glmS – Glutamine--fructose-6-phosphate aminotransferase [isomerizing], Bacteroides thetaiotaomicron [Q8AAB1]

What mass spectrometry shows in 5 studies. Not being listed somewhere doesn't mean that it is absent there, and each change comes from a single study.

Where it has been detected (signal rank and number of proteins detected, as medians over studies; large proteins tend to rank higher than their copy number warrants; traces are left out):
- cultured cells; #390 of 2000 (3 studies, 280 to 760)
- cultured cells (Bacteroides thetaiotaomicron with Agathobacter rectalis); #520 of 2000 (1 study)

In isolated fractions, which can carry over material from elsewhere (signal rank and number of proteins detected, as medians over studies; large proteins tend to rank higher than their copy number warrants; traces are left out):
- cultured cells, membranes; #200 of 3200 (1 study)

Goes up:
- BT1221 (G6PDH) deletion vs wild type, in whole cells of Bacteroides thetaiotaomicron VPI-5482: 2.3-fold (n=6)

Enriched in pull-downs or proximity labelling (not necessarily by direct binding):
- B12-ABP probe vs unlabeled vitamin B12, both clicked with biotin-azide, in streptavidin enrichment from Bacteroides thetaiotaomicron cells grown in minimal medium: 2.1-fold (n=4)